PC 35:2

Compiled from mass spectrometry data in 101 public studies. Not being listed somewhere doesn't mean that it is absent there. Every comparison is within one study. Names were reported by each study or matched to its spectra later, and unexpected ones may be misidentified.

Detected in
blood plasma (Homo sapiens) — 13 studies
liver (Mus musculus) — 7 studies
blood serum (Homo sapiens) — 6 studies
blood plasma (Mus musculus) — 4 studies
cerebral cortex (Mus musculus) — 4 studies
blood plasma (Rattus norvegicus) — 4 studies
subcutaneous adipose tissue (Homo sapiens) — 3 studies
skeletal muscle (Mus musculus) — 3 studies
sciatic nerve (Mus musculus) — 3 studies
head (Drosophila melanogaster) — 2 studies
visceral adipose tissue (Homo sapiens) — 2 studies
white adipose tissue (Homo sapiens) — 2 studies
Huh-7 Lok cells (Homo sapiens) — 2 studies
brain (Mus musculus) — 2 studies
kidney (Mus musculus) — 2 studies
retina (Mus musculus) — 2 studies
basal ganglia (Mus musculus) — 2 studies
cerebellum (Mus musculus) — 2 studies
hippocampus (Mus musculus) — 2 studies
hypothalamus (Mus musculus) — 2 studies
medulla (Mus musculus) — 2 studies
midbrain (Mus musculus) — 2 studies
olfactory bulb (Mus musculus) — 2 studies
pons (Mus musculus) — 2 studies
thalamus (Mus musculus) — 2 studies
lung airways (Mus musculus) — 2 studies
blood serum (Mus musculus) — 2 studies
lung (Mus musculus) — 2 studies
liver (Rattus norvegicus) — 2 studies
eggs (Aedes albopictus) — 1 study
bulb (Allium sativum) — 1 study
blood plasma (Bos taurus) — 1 study
uterine flush (Bos taurus) — 1 study
follicular fluid (Bos taurus) — 1 study
duodenum (Canis lupus familiaris) — 1 study
ileum (Canis lupus familiaris) — 1 study
colon (Canis lupus familiaris) — 1 study
rectum (Canis lupus familiaris) — 1 study
blood plasma (Canis lupus familiaris) — 1 study
skeletal muscle (Danio rerio) — 1 study
fruit (Fragaria x ananassa) — 1 study
whole body (Haemonchus contortus) — 1 study
MDA-MB-468 cells (Homo sapiens) — 1 study
SKOV3IP1 cells (Homo sapiens) — 1 study
urine (Homo sapiens) — 1 study
bronchoalveolar lavage fluid (Homo sapiens) — 1 study
Huh7 cells (Homo sapiens) — 1 study
GSC 8-11 cells (Homo sapiens) — 1 study
pancreatic cyst fluid (Homo sapiens) — 1 study
skeletal muscle (Homo sapiens) — 1 study
muscle (Homo sapiens) — 1 study
K562 cells (Homo sapiens) — 1 study
iPSC-derived cardiomyocytes (Homo sapiens) — 1 study
CD4+ T cells (Homo sapiens) — 1 study
jejunum lumen (Homo sapiens) — 1 study
liver (Homo sapiens) — 1 study
prostate (Homo sapiens) — 1 study
22Rv1 cells (Homo sapiens) — 1 study
HCT116 cells (Homo sapiens) — 1 study
umbilical cord blood plasma (Homo sapiens) — 1 study
cord blood plasma (Homo sapiens) — 1 study
A375 cells (Homo sapiens) — 1 study
U2OS cells (Homo sapiens) — 1 study
MIA PaCa-2 cells (Homo sapiens) — 1 study
frontal cortex (Homo sapiens) — 1 study
blood (Homo sapiens) — 1 study
A549 cells (Homo sapiens) — 1 study
leaf (Lactuca sativa) — 1 study
fruit (Malus domestica) — 1 study
juvenile whole animal (Metacarcinus magister) — 1 study
ear skin (Mus musculus) — 1 study
eye (Mus musculus) — 1 study
testis (Mus musculus) — 1 study
white adipose tissue (Mus musculus) — 1 study
cecal contents (Mus musculus) — 1 study
proximal small intestine (Mus musculus) — 1 study
distal small intestine (Mus musculus) — 1 study
gastric antrum (Mus musculus) — 1 study
gastric corpus (Mus musculus) — 1 study
dorsal root ganglion (Mus musculus) — 1 study
epididymal adipose tissue (Mus musculus) — 1 study
cecum (Mus musculus) — 1 study
cecum (Mus musculus with Bacteroides thetaiotaomicron) — 1 study
blood serum (Mus musculus with Toxoplasma gondii) — 1 study
heart (Mus musculus) — 1 study
lung (Mus musculus with Mycobacterium tuberculosis) — 1 study
mPDAC1 cells (Mus musculus) — 1 study
pancreatic cancer cells (Mus musculus) — 1 study
feces (Mus musculus) — 1 study
CD4+ T cells (Mus musculus) — 1 study
leaf (Ocimum basilicum) — 1 study
supraspinatus muscle (Rattus norvegicus) — 1 study
distal colon (Rattus norvegicus) — 1 study
colon (Rattus norvegicus) — 1 study
intestinal neoplasm (Rattus norvegicus) — 1 study
blood serum (Rattus norvegicus) — 1 study
hippocampus (Rattus norvegicus) — 1 study
gastrocnemius muscle (Rattus norvegicus) — 1 study
heart (Rattus norvegicus) — 1 study
kidney (Rattus norvegicus) — 1 study
lung (Rattus norvegicus) — 1 study
brown adipose tissue (Rattus norvegicus) — 1 study
white adipose tissue (Rattus norvegicus) — 1 study
fruit (Solanum lycopersicum) — 1 study

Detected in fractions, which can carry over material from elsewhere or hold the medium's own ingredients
blood plasma, HDL (Homo sapiens) — 1 study
skeletal muscle, mitochondria (Homo sapiens) — 1 study
frontal cortex, extracellular vesicles (Homo sapiens) — 1 study
gastric antrum, isolated glands (Mus musculus) — 1 study
gastric corpus, isolated glands (Mus musculus) — 1 study
gastrocnemius muscle, mitochondria (Rattus norvegicus) — 1 study

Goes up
diabetic (type 1 diabetes) vs non-diabetic [plasma of 36-week-old non-obese diabetic (NOD) mice]: 1.6× (n=30)
resistant starch diet vs control starch diet [blood plasma of rats]: 1.6× (n=7)
db/db diabetic vs db/m control [blood plasma of mice]: 1.7× (n=5)
pSymB deletion vs wild type [intracellular metabolites of Sinorhizobium meliloti Rm2011 cells grown in M9 minimal medium with sucrose]: 2.9× (n=5)
pSymA and pSymB double deletion vs wild type [intracellular metabolites of Sinorhizobium meliloti Rm2011 cells grown in M9 minimal medium with sucrose]: 1.6× (n=5)
tung oil-BSA vs fatty acid-free BSA, cells in TIFM [mouse mPDAC1 pancreatic cancer cells cultured in TIFM (tumor interstitial fluid medium)]: 1.5× (n=3)
Fads2 knockout vs wild type [skeletal muscle of 8-10 week old male C57BL/6J mice]: 1.9× (n=3)
Fads2 knockout vs wild type [testis of 8-10 week old male C57BL/6J mice]: 4.8× (n=3)
focal segmental glomerulosclerosis vs healthy [human urine]: 1.6× (n=9)

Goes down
prednisolone (3 days) vs before treatment [blood plasma of fasted adult Beagle dogs in the prednisolone study]: 1.5× (n=8)
pSymA deletion vs wild type [intracellular metabolites of Sinorhizobium meliloti Rm2011 cells grown in M9 minimal medium with sucrose]: 2.1× (n=5)
1000 nM methotrexate (24 h) vs vehicle [human K562 cells]: 3.5× (n=10)
370 µM homocysteine for 48 h vs 100 µM methionine at 0 h [human MDA-MB-468 breast cancer cells]: 1.6× (n=4)
dimerizer (24 h) vs untreated [human U2OS osteosarcoma cells expressing Dmr-PERK]: 1.9× (n=3)

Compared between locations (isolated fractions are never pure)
cord blood vs first trimester maternal plasma [Homo sapiens]: 3.3× lower (n=44)